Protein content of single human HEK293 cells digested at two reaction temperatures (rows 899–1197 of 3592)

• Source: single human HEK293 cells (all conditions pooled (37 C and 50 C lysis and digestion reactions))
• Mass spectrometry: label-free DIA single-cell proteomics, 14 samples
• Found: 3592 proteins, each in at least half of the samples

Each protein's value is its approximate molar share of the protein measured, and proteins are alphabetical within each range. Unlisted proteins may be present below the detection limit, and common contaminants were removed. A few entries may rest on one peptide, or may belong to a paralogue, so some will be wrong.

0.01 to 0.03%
ABCF2; ACOT1; ACTR3; ACYP1; ADI1; ADSL; AK6; AKR7A2; ANP32B; AP1M1; AP2M1; ARF5; ATF1; ATP6V0D1; BCCIP; BOLA1.
CADM1; CARM1; CCDC12; CCDC6; CDC73; CGGBP1; CHMP2B; CMTM4; COPB2; COPS6; COQ9; CPNE3; CRK; CRKL; CRYZL1; CSRP2.
CTH; CUTA; CWC15; DCUN1D5; DDX47; DDX54; DHFR; DHRS4; DIABLO; DLST; DNAJC3; DNAJC7; DPY30; ECH1; EIF2B1; EIF2S3.
EIF3E; ELOC; ERLIN2; EXOSC1; EXOSC9; FH; FOXRED1; FXR1; GALNT2; GEMIN6; GMPPB; GPKOW; HACD3; HEXB; HINT2; HNRNPUL1.
HNRNPUL2; IDH1; IFT27; ISOC1; IST1; KCTD12; KRT8; KYAT3; LAMP1; LASP1; LSM12; LTA4H; MACROH2A2; MARS1; MAT2B; MRPL13.
MRPL21; MRPL28; MRPL3; MRPL33; MRPL45; MRPL53; MRPS2; MRPS5; MSH2; MTDH; MYCBP; NCLN; NDUFA10; NDUFA3; NDUFV2; NOP14.
NUP50; PALS2; PDE12; PDXP; PFKM; PMPCA; PMVK; PPIL1; PPME1; PPP1R14B; PPP1R8; PPP3R1; PRAF2; PSMD1; PYCR2; RBIS.
RBM28; RNF126; RPP25; RPS17; RPS24; RRAS2; RSU1; SCO2; SDHA; SEC23A; SEPTIN7; SEPTIN9; SH3GL1; SKIC8; SLC25A22; SLC25A6.
SLC35A4; SLX9; SMN1; SNAP23; SRP72; SRXN1; STUB1; SURF6; TAF15; TECR; TES; TFRC; TIA1; TM9SF2; TPD52; TRAPPC2L.
TTC4; TTLL12; TWF1; UBXN1; USP10; WARS1; WRNIP1; ZC3H15; ZNF593.

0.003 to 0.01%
AAMP; ABHD10; ABI1; ACSL3; AK4; ALDOC; ANP32E; APMAP; ASF1B; ATP6V1F; BACC1; BNIP1.
BPNT2; CBFB; CD47; CKS1B; CNDP2; CRTAP; CUL4B; CXADR; DAP3; DCK; DDAH1; DDI2.
DDX27; DNM2; EFTUD2; EIF2AK2; EMC8; FAF2; FAM3C; FKBP5; G6PD; GLS; GMPPA; GNG12.
GPATCH4; GRB2; GSTK1; GTF2B; GTF2F2; HIC2; HOXB9; HSD17B12; IARS2; IGF2BP3; IMPDH1; ISCU.
KPNA1; LAP3; LUC7L3; MAP7D1; ME2; MICOS13; MRE11; MRPL24; MRPL34; MRPL39; MRPL4; MRPL43.
MRPL49; MRPS14; MRPS27; MTAP; MTCH2; NCAPH; NCBP2; NCOA5; NDUFB1; NDUFB5; NDUFB7; NDUFS7.
NHERF1; NIT2; OXA1L; PACSIN2; PAFAH1B1; PAFAH1B3; PAK1IP1; PGM2; PGP; PLAA; PMPCB; POLDIP3.
POLR1D; POLR1E; PPIL4; PPP1CB; PPP1R2; PPP2R2A; PRIM1; PRKAG1; PRPF38B; PSMB1; PSMD9; PSMF1.
PSMG1; PTPN1; QARS1; RABGGTB; RABL3; RANBP9; RDH11; RECQL; RFC3; RGS10; RNF185; RNH1.
RPE; RPL7L1; RPRD1B; RRM1; RWDD4; SAE1; SAMM50; SCP2; SMNDC1; SMU1; SNCA; SNX2.
SNX6; SOD1; SRP68; SS18; STXBP2; SZRD1; TFG; TIMM50; TNPO1; TOMM20; TPM1; TRA2A.
TRIP10; TTC1; TUBB6; TXNL4A; UAP1; UBA2; UBE2C; UBE2E3; UBLCP1; USP39; USP5; WTAP.
YIPF4; ZMPSTE24.